# FAM221B (Protein FAM221B) in Homo sapiens [A6H8Z2]

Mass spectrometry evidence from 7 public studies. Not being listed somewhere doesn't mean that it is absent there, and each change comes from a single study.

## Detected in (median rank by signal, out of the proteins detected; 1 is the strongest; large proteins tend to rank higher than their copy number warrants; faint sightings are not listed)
sperm: no. 1900 of 4500 (6 studies, 1500 to 3100)

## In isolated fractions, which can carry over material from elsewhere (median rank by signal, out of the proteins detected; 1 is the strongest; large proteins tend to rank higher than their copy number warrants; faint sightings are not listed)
MCF-12F cells, mitochondria: no. 230 of 2100 (1 study)

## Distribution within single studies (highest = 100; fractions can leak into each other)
MCF-12F cells mitochondria 100, T47D cells mitochondria 1, MDA-MB-231 cells mitochondria 1